skiv2l2, Mtr4 exosome RNA helicase, Danio rerio

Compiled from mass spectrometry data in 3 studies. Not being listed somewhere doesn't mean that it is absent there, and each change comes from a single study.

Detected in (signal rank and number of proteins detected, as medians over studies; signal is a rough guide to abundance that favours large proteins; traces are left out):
- embryo  no. 2400 of 7700 (1 study)
- larval trunk  no. 3200 of 5700 (1 study)
- atrium  no. 3600 of 5300 (1 study)